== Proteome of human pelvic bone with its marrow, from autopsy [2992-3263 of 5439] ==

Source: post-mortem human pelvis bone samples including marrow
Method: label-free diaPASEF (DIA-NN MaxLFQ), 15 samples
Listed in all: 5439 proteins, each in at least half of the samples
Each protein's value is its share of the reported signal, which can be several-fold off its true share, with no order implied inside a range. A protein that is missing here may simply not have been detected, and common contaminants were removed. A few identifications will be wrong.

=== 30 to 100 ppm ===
AARS2 (Alanine--tRNA ligase, mitochondrial) [Q5JTZ9]; ABCF2 (ATP-binding cassette sub-family F member 2) [Q9UG63]; ABCF3 (ATP-binding cassette sub-family F member 3) [Q9NUQ8]; ABHD12 (Lysophosphatidylserine lipase ABHD12) [Q8N2K0]; ACAD8 (Isobutyryl-CoA dehydrogenase, mitochondrial) [Q9UKU7]; ACYP1 (Acylphosphatase-1) [P07311]; ADGRV1 (Adhesion G-protein coupled receptor V1) [Q8WXG9]; ADPRS (ADP-ribosylhydrolase ARH3) [Q9NX46]; AGPAT2 (1-acyl-sn-glycerol-3-phosphate acyltransferase beta) [O15120]; AHCTF1 (Protein ELYS) [Q8WYP5]; AK4 (Adenylate kinase 4, mitochondrial) [P27144]; ALDH3B2 (Aldehyde dehydrogenase family 3 member B2) [P48448]; ALDH5A1 (Succinate-semialdehyde dehydrogenase, mitochondrial) [P51649]; AMPH (Amphiphysin) [P49418]; AP5S1 (AP-5 complex subunit sigma-1) [Q9NUS5]; AQR (RNA helicase aquarius) [O60306]; ARL2 (ADP-ribosylation factor-like protein 2) [P36404].
ARPC1A (Actin-related protein 2/3 complex subunit 1A) [Q92747]; ASAP1 (Arf-GAP with SH3 domain, ANK repeat and PH domain-containing protein 1) [Q9ULH1]; BACC1 (BPTF-associated chromatin complex component 1) [Q8IXM2]; BBOX1 (Gamma-butyrobetaine dioxygenase) [O75936]; BGN (Biglycan) [P21810]; BIN1 (Myc box-dependent-interacting protein 1) [O00499]; BRCC3 (Lys-63-specific deubiquitinase BRCC36) [P46736]; BSDC1 (BSD domain-containing protein 1) [Q9NW68]; BTK (Tyrosine-protein kinase BTK) [Q06187]; C11orf68 (UPF0696 protein C11orf68) [Q9H3H3]; C6 (Complement component C6) [P13671]; C7 (Complement component C7) [P10643]; C8G (Complement component C8 gamma chain) [P07360]; CACNA2D1 (Voltage-dependent calcium channel subunit alpha-2/delta-1) [P54289]; CAPN7 (Calpain-7) [Q9Y6W3]; CARD8 (Caspase recruitment domain-containing protein 8) [Q9Y2G2]; CBL (E3 ubiquitin-protein ligase CBL) [P22681].
CCDC124 (Coiled-coil domain-containing protein 124) [Q96CT7]; CCDC25 (Coiled-coil domain-containing protein 25) [Q86WR0]; CCDC93 (Coiled-coil domain-containing protein 93) [Q567U6]; CDC40 (Pre-mRNA-processing factor 17) [O60508]; CFD (Complement factor D) [P00746]; CHMP1A (Charged multivesicular body protein 1a) [Q9HD42]; CHMP4A (Charged multivesicular body protein 4a) [Q9BY43]; CHORDC1 (Cysteine and histidine-rich domain-containing protein 1) [Q9UHD1]; CIP2A (Protein CIP2A) [Q8TCG1]; CLMN (Calmin) [Q96JQ2]; CLPB (Mitochondrial disaggregase) [Q9H078]; CLPP (ATP-dependent Clp protease proteolytic subunit, mitochondrial) [Q16740]; COMMD4 (COMM domain-containing protein 4) [Q9H0A8]; COPS7A (COP9 signalosome complex subunit 7a) [Q9UBW8]; COQ8A (Atypical kinase COQ8A, mitochondrial) [Q8NI60]; CPN2 (Carboxypeptidase N subunit 2) [P22792]; CPSF3 (Cleavage and polyadenylation specificity factor subunit 3) [Q9UKF6].
CRTAP (Cartilage-associated protein) [O75718]; CSNK2A2 (Casein kinase II subunit alpha') [P19784]; CSTF1 (Cleavage stimulation factor subunit 1) [Q05048]; CSTF3 (Cleavage stimulation factor subunit 3) [Q12996]; CTNNB1 (Catenin beta-1) [P35222]; CWC15 (Spliceosome-associated protein CWC15 homolog) [Q9P013]; CYRIA (CYFIP-related Rac1 interactor A) [Q9H0Q0]; DAP3 (Small ribosomal subunit protein mS29) [P51398]; DBR1 (Lariat debranching enzyme) [Q9UK59]; DBT (Lipoamide acyltransferase component of branched-chain alpha-keto acid dehydrogenase complex, mitochondrial) [P11182]; DDB2 (DNA damage-binding protein 2) [Q92466]; DDX27 (Probable ATP-dependent RNA helicase DDX27) [Q96GQ7]; DEGS1 (Sphingolipid delta(4)-desaturase DES1) [O15121]; DENND4A (C-myc promoter-binding protein) [Q7Z401]; DHCR7 (7-dehydrocholesterol reductase) [Q9UBM7]; DHRS1 (Dehydrogenase/reductase SDR family member 1) [Q96LJ7]; DHTKD1 (2-oxoadipate dehydrogenase complex component E1) [Q96HY7].
DOK2 (Docking protein 2) [O60496]; DOP1B (Protein DOP1B) [Q9Y3R5]; DPH1 (2-(3-amino-3-carboxypropyl)histidine synthase subunit 1) [Q9BZG8]; DYNC1LI1 (Cytoplasmic dynein 1 light intermediate chain 1) [Q9Y6G9]; DYRK1A (Dual specificity tyrosine-phosphorylation-regulated kinase 1A) [Q13627]; EHD3 (EH domain-containing protein 3) [Q9NZN3]; EIF2A (Eukaryotic translation initiation factor 2A) [Q9BY44]; EIF2D (Eukaryotic translation initiation factor 2D) [P41214]; ELMO2 (Engulfment and cell motility protein 2) [Q96JJ3]; EMC2 (ER membrane protein complex subunit 2) [Q15006]; ERMAP (Erythroid membrane-associated protein) [Q96PL5]; EXOC1 (Exocyst complex component 1) [Q9NV70]; EXOC3 (Exocyst complex component 3) [O60645]; EXOC7 (Exocyst complex component 7) [Q9UPT5]; F10 (Coagulation factor X) [P00742]; FAM186A (Protein FAM186A) [A6NE01]; FAM98B (Protein FAM98B) [Q52LJ0].
FCAR (Immunoglobulin alpha Fc receptor) [P24071]; FCHO2 (F-BAR domain only protein 2) [Q0JRZ9]; FDFT1 (Squalene synthase) [P37268]; FDXR (NADPH:adrenodoxin oxidoreductase, mitochondrial) [P22570]; FLAD1 (FAD synthase) [Q8NFF5]; GALNT2 (Polypeptide N-acetylgalactosaminyltransferase 2) [Q10471]; GALT (Galactose-1-phosphate uridylyltransferase) [P07902]; GLYR1 (Cytokine-like nuclear factor N-PAC) [Q49A26]; GMFB (Glia maturation factor beta) [P60983]; GMPR (GMP reductase 1) [P36959]; GNG5 (Guanine nucleotide-binding protein G(I)/G(S)/G(O) subunit gamma-5) [P63218]; GOLPH3L (Golgi phosphoprotein 3-like) [Q9H4A5]; GPX7 (Glutathione peroxidase 7) [Q96SL4]; HGH1 (Protein HGH1 homolog) [Q9BTY7]; HLA-E (HLA class I histocompatibility antigen, alpha chain E) [P13747]; HMGA1 (High mobility group protein HMG-I/HMG-Y) [P17096]; HPR (Haptoglobin-related protein) [P00739].
HSD17B8 ((3R)-3-hydroxyacyl-CoA dehydrogenase) [Q92506]; HSPBP1 (Hsp70-binding protein 1) [Q9NZL4]; HTT (Huntingtin) [P42858]; IBA57 (Iron-sulfur cluster assembly factor IBA57, mitochondrial) [Q5T440]; ICAM1 (Intercellular adhesion molecule 1) [P05362]; IKBIP (Inhibitor of nuclear factor kappa-B kinase-interacting protein) [Q70UQ0]; IKBKB (Inhibitor of nuclear factor kappa-B kinase subunit beta) [O14920]; INPP5K (Inositol polyphosphate 5-phosphatase K) [Q9BT40]; IRAK3 (Interleukin-1 receptor-associated kinase 3) [Q9Y616]; IRAK4 (Interleukin-1 receptor-associated kinase 4) [Q9NWZ3]; ITGA4 (Integrin alpha-4) [P13612]; ITGA9 (Integrin alpha-9) [Q13797]; ITPK1 (Inositol-tetrakisphosphate 1-kinase) [Q13572]; ITSN2 (Intersectin-2) [Q9NZM3]; KDM2A (Lysine-specific demethylase 2A) [Q9Y2K7]; KDSR (3-ketodihydrosphingosine reductase) [Q06136]; KIF2C (Kinesin-like protein KIF2C) [Q99661].
KYAT3 (Kynurenine--oxoglutarate transaminase 3) [Q6YP21]; LAMA5 (Laminin subunit alpha-5) [O15230]; LAMB1 (Laminin subunit beta-1) [P07942]; LCLAT1 (Lysocardiolipin acyltransferase 1) [Q6UWP7]; LMF2 (Lipase maturation factor 2) [Q9BU23]; LRMDA (Leucine-rich melanocyte differentiation-associated protein) [Q9H2I8]; LSP1 (Lymphocyte-specific protein 1) [P33241]; LYAR (Cell growth-regulating nucleolar protein) [Q9NX58]; MAD1L1 (Mitotic spindle assembly checkpoint protein MAD1) [Q9Y6D9]; MAP1S (Microtubule-associated protein 1S) [Q66K74]; MAP3K4 (Mitogen-activated protein kinase kinase kinase 4) [Q9Y6R4]; MARF1 (Meiosis regulator and mRNA stability factor 1) [Q9Y4F3]; MAX (Protein max) [P61244]; MBOAT7 (Membrane-bound acylglycerophosphatidylinositol O-acyltransferase MBOAT7) [Q96N66]; MED12 (Mediator of RNA polymerase II transcription subunit 12) [Q93074]; MIX23 (Protein MIX23) [Q4VC31]; MKRN2 (E3 ubiquitin-protein ligase makorin-2) [Q9H000].
MMAB (Corrinoid adenosyltransferase MMAB) [Q96EY8]; MME (Neprilysin) [P08473]; MPDU1 (Mannose-P-dolichol utilization defect 1 protein) [O75352]; MRPL4 (Large ribosomal subunit protein uL4m) [Q9BYD3]; MRPL50 (Large ribosomal subunit protein mL50) [Q8N5N7]; MRPS25 (Small ribosomal subunit protein mS25) [P82663]; MRPS28 (Small ribosomal subunit protein bS1m) [Q9Y2Q9]; MRPS9 (Small ribosomal subunit protein uS9m) [P82933]; MYCBP2 (E3 ubiquitin-protein ligase MYCBP2) [O75592]; MYL5 (Myosin light chain 5) [Q02045]; MYO1D (Unconventional myosin-Id) [O94832]; MYO9A (Unconventional myosin-IXa) [B2RTY4]; MYOF (Myoferlin) [Q9NZM1]; NARS2 (Asparaginyl-tRNA synthetase) [Q96I59]; NEDD4 (E3 ubiquitin-protein ligase NEDD4) [P46934]; NEK7 (Serine/threonine-protein kinase Nek7) [Q8TDX7]; NFE2 (Transcription factor NF-E2 45 kDa subunit) [Q16621].
NFS1 (Cysteine desulfurase) [Q9Y697]; NOC2L (Nucleolar complex protein 2 homolog) [Q9Y3T9]; NUP58 (Nucleoporin p58/p45) [Q9BVL2]; NXT2 (NTF2-related export protein 2) [Q9NPJ8]; OPTN (Optineurin) [Q96CV9]; OTULIN (Ubiquitin thioesterase otulin) [Q96BN8]; OXCT1 (Succinyl-CoA:3-ketoacid coenzyme A transferase 1, mitochondrial) [P55809]; PAM16 (Mitochondrial import inner membrane translocase subunit TIM16) [Q9Y3D7]; PARVA (Alpha-parvin) [Q9NVD7]; PCM1 (Pericentriolar material 1 protein) [Q15154]; PDHX (Pyruvate dehydrogenase protein X component, mitochondrial) [O00330]; PGM3 (Phosphoacetylglucosamine mutase) [O95394]; PHF6 (PHD finger protein 6) [Q8IWS0]; PIK3R4 (Phosphoinositide 3-kinase regulatory subunit 4) [Q99570]; PIP4K2B (Phosphatidylinositol 5-phosphate 4-kinase type-2 beta) [P78356]; PLCB2 (1-phosphatidylinositol 4,5-bisphosphate phosphodiesterase beta-2) [Q00722]; PLCB3 (1-phosphatidylinositol 4,5-bisphosphate phosphodiesterase beta-3) [Q01970].
PLIN3 (Perilipin-3) [O60664]; POGLUT1 (Protein O-glucosyltransferase 1) [Q8NBL1]; POLDIP3 (Polymerase delta-interacting protein 3) [Q9BY77]; POLR1C (DNA-directed RNA polymerases I and III subunit RPAC1) [O15160]; PPHLN1 (Periphilin-1) [Q8NEY8]; PPIL3 (Peptidyl-prolyl cis-trans isomerase-like 3) [Q9H2H8]; PPM1B (Protein phosphatase 1B) [O75688]; PPP1R12A (Protein phosphatase 1 regulatory subunit 12A) [O14974]; PPP2R2A (Serine/threonine-protein phosphatase 2A 55 kDa regulatory subunit B alpha isoform) [P63151]; PPP2R5A (Serine/threonine-protein phosphatase 2A 56 kDa regulatory subunit alpha isoform) [Q15172]; PPP2R5C/PPP2R5D (Serine/threonine-protein phosphatase 2A 56 kDa regulatory subunit gamma isoform) [Q13362]; PPP4R1 (Serine/threonine-protein phosphatase 4 regulatory subunit 1) [Q8TF05]; PPT1 (Palmitoyl-protein thioesterase 1) [P50897]; PRDM2 (PR domain zinc finger protein 2) [Q13029]; PRKAB1 (5'-AMP-activated protein kinase subunit beta-1) [Q9Y478]; PRKD1 (Serine/threonine-protein kinase D1) [Q15139]; PRPF39 (Pre-mRNA-processing factor 39) [Q86UA1].
PSMG1 (Proteasome assembly chaperone 1) [O95456]; PTGS1 (Prostaglandin G/H synthase 1) [P23219]; PTP4A2/PTP4A1 (Protein tyrosine phosphatase type IVA 2) [Q12974]; PWP2 (Periodic tryptophan protein 2 homolog) [Q15269]; QNG1 (Queuosine 5'-phosphate N-glycosylase/hydrolase) [Q5T6V5]; RAB3GAP1 (Rab3 GTPase-activating protein catalytic subunit) [Q15042]; RABIF (Guanine nucleotide exchange factor MSS4) [P47224]; RABL6 (Rab-like protein 6) [Q3YEC7]; RACGAP1 (Rac GTPase-activating protein 1) [Q9H0H5]; RAD21 (Double-strand-break repair protein rad21 homolog) [O60216]; RAF1/ARAF/BRAF (RAF proto-oncogene serine/threonine-protein kinase) [P04049]; RASSF2 (Ras association domain-containing protein 2) [P50749]; RB1 (Retinoblastoma-associated protein) [P06400]; RCOR1 (REST corepressor 1) [Q9UKL0]; RCSD1 (CapZ-interacting protein) [Q6JBY9]; RDH11 (Retinol dehydrogenase 11) [Q8TC12]; RHCE/RHD (Blood group Rh(CE) polypeptide) [P18577].
RILP (Rab-interacting lysosomal protein) [Q96NA2]; RNMT (mRNA cap guanine-N(7) methyltransferase) [O43148]; RPAP3 (RNA polymerase II-associated protein 3) [Q9H6T3]; RRAGB/RRAGA (Ras-related GTP-binding protein B) [Q5VZM2]; S100B (Protein S100-B) [P04271]; SEC61G (Protein transport protein Sec61 subunit gamma) [P60059]; SLC12A6 (Solute carrier family 12 member 6) [Q9UHW9]; SLC27A3 (Long-chain fatty acid transport protein 3) [Q5K4L6]; SMAP2 (Stromal membrane-associated protein 2) [Q8WU79]; SNAP29 (Synaptosomal-associated protein 29) [O95721]; SNTB2 (Beta-2-syntrophin) [Q13425]; SNX8 (Sorting nexin-8) [Q9Y5X2]; SPCS1 (Signal peptidase complex subunit 1) [Q9Y6A9]; SPG21 (Maspardin) [Q9NZD8]; SPPL2A (Signal peptide peptidase-like 2A) [Q8TCT8]; SRPK1 (SRSF protein kinase 1) [Q96SB4]; STAB1 (Stabilin-1) [Q9NY15].
STAM (Signal transducing adapter molecule 1) [Q92783]; STK25/STK26/STK24 (Serine/threonine-protein kinase 25) [O00506]; STK4 (Serine/threonine-protein kinase 4) [Q13043]; STX11 (Syntaxin-11) [O75558]; SULT1A3/SULT1A4 (Sulfotransferase 1A3) [P0DMM9]; SUPT5H (Transcription elongation factor SPT5) [O00267]; SYNJ2BP (Synaptojanin-2-binding protein) [P57105]; SYTL4 (Synaptotagmin-like protein 4) [Q96C24]; TACO1 (Translational activator of cytochrome c oxidase 1) [Q9BSH4]; TBC1D2B (TBC1 domain family member 2B) [Q9UPU7]; TBC1D9B (TBC1 domain family member 9B) [Q66K14]; TBCB (Tubulin-folding cofactor B) [Q99426]; TBCE (Tubulin-specific chaperone E) [Q15813]; TBL1XR1 (F-box-like/WD repeat-containing protein TBL1XR1) [Q9BZK7]; TBL2 (Transducin beta-like protein 2) [Q9Y4P3]; TCOF1 (Treacle protein) [Q13428]; TELO2 (Telomere length regulation protein TEL2 homolog) [Q9Y4R8].
TIA1 (Cytotoxic granule associated RNA binding protein TIA1) [P31483]; TMEM167A (Protein kish-A) [Q8TBQ9]; TMLHE (Trimethyllysine dioxygenase, mitochondrial) [Q9NVH6]; TNXB (Tenascin-X) [P22105]; TOE1 (Target of EGR1 protein 1) [Q96GM8]; TOMM70 (Mitochondrial import receptor subunit TOM70) [O94826]; TRANK1 (TPR and ankyrin repeat-containing protein 1) [O15050]; TRIM14 (Tripartite motif-containing protein 14) [Q14142]; TRIM33 (E3 ubiquitin-protein ligase TRIM33) [Q9UPN9]; TRIP12 (E3 ubiquitin-protein ligase TRIP12) [Q14669]; TRIP13 (Pachytene checkpoint protein 2 homolog) [Q15645]; TSFM (Elongation factor Ts, mitochondrial) [P43897]; TSTD1 (Thiosulfate:glutathione sulfurtransferase) [Q8NFU3]; TTC1 (Tetratricopeptide repeat protein 1) [Q99614]; UBE3A (Ubiquitin-protein ligase E3A) [Q05086]; UCHL3 (Ubiquitin carboxyl-terminal hydrolase isozyme L3) [P15374]; UGDH (UDP-glucose 6-dehydrogenase) [O60701].
URM1 (Ubiquitin-related modifier 1) [Q9BTM9]; VCPIP1 (Deubiquitinating protein VCPIP1) [Q96JH7]; VIRMA (Protein virilizer homolog) [Q69YN4]; VPS26B (Vacuolar protein sorting-associated protein 26B) [Q4G0F5]; VPS45 (Vacuolar protein sorting-associated protein 45) [Q9NRW7]; VPS51 (Vacuolar protein sorting-associated protein 51 homolog) [Q9UID3]; VWA5A (von Willebrand factor A domain-containing protein 5A) [O00534]; WASH3P/WASH2P (Putative WAS protein family homolog 3) [C4AMC7]; WDFY2 (WD repeat and FYVE domain-containing protein 2) [Q96P53]; WDR12 (Ribosome biogenesis protein WDR12) [Q9GZL7]; WDR74 (WD repeat-containing protein 74) [Q6RFH5]; WDR81 (WD repeat-containing protein 81) [Q562E7]; WNK2 (Serine/threonine-protein kinase WNK2) [Q9Y3S1]; XPC (DNA repair protein complementing XP-C cells) [Q01831]; YARS2 (Tyrosine--tRNA ligase, mitochondrial) [Q9Y2Z4]; ZFYVE26 (Zinc finger FYVE domain-containing protein 26) [Q68DK2]; ZW10 (Centromere/kinetochore protein zw10 homolog) [O43264].